Title: DNA polymerase (pole-1) in Caenorhabditis elegans [O62218]

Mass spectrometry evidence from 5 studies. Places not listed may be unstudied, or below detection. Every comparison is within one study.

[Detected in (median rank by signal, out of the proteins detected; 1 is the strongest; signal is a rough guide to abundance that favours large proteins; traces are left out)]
- embryo [no. 1200 of 1900 (1 study)]
- young adult [no. 3800 of 5400 (1 study)]

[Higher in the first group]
- insoluble protein aggregates from Caenorhabditis elegans; day 6 vs day 0, wild type: 1.6-fold (n=3)
- 1-day-old adult Caenorhabditis elegans sek-1 mutant worms; cisplatin (300 ug/ml, 6 h) vs untreated, in sek-1 mutants: 1.3-fold (n=4)

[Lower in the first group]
- whole L1 larvae of Caenorhabditis elegans (wild type N2); UV-B (60 mJ/cm2, 6 h) vs mock treatment: 3.2-fold (n=5)

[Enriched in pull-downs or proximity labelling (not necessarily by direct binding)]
- TurboID proximity-labelling pull-downs from adult Caenorhabditis elegans; TurboID::PRG-1 pull-down vs TurboID::PIE-1 3'UTR control: 3.5-fold (n=3)